# FPP4 (Filament-like plant protein 4) in Arabidopsis thaliana

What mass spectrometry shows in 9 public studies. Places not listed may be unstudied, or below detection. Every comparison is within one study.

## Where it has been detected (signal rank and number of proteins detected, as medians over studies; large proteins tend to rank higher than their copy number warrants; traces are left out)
* whole plant | no. 3200 of 8500 (2 studies, 2300 to 4000)
* leaf | no. 2100 of 3700 (2 studies, 1900 to 2400)
* seedling | no. 3300 of 5800 (3 studies, 3200 to 3800)

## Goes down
* 24 h white light vs 0 h (etiolated), in whole seedlings of Arabidopsis thaliana Col-0 grown 3 days in the dark: 2× (n=3)
* 48 h white light vs 0 h (etiolated), in whole seedlings of Arabidopsis thaliana Col-0 grown 3 days in the dark: 3.2× (n=3)
* nitrogen starvation vs control with nitrogen, in Arabidopsis thaliana Col-0 plants: 2.1× (n=4)
* carbon starvation vs control with carbon, in atg5 knockout, in Arabidopsis thaliana plants: 3.5× (n=4)
* carbon starvation vs control with carbon, in atg8 nine-gene mutant, in Arabidopsis thaliana plants: 3× (n=4)

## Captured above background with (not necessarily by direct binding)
* TurboID-YFP-LTI6b pull-down vs no-bait background control, in Col-0, in streptavidin pull-downs from 5-day-old Arabidopsis thaliana whole seedlings: quantified only in Col-0 LTI6b bait (n=3)
* TurboID-YFP-LTI6b pull-down vs no-bait background control, in cesa3je5, in streptavidin pull-downs from 5-day-old Arabidopsis thaliana whole seedlings: quantified only in je5 LTI6b bait (n=3)
* TurboID-YFP-LTI6b pull-down vs untagged Col-0 background, in streptavidin pull-downs from biotin-treated Col-0 seedlings expressing TurboID-YFP-LTI6b vs streptavidin pull-downs from biotin-treated Col-0 seedlings without TurboID construct: quantified only in LTI6b in Col-0 (n=3)
* TurboID-YFP-LTI6b pull-down vs untagged rhm1-1 background, in streptavidin pull-downs from biotin-treated rhm1-1 mutant seedlings expressing TurboID-YFP-LTI6b vs streptavidin pull-downs from biotin-treated rhm1-1 mutant seedlings without TurboID construct: quantified only in LTI6b in rhm1-1 (n=3)
* TurboID-ROP6 pull-down vs TurboID-YFP alone, both mock-treated, in streptavidin pull-downs from 7-day-old Arabidopsis thaliana seedlings expressing TurboID-Venus-ROP6 vs streptavidin pull-downs from 7-day-old Arabidopsis thaliana seedlings expressing TurboID-YFP: 18× (n=3)
* TurboID-ROP6 pull-down vs TurboID-YFP alone, both IAA-treated, in streptavidin pull-downs from 7-day-old Arabidopsis thaliana seedlings expressing TurboID-Venus-ROP6 vs streptavidin pull-downs from 7-day-old Arabidopsis thaliana seedlings expressing TurboID-YFP: 6× (n=3)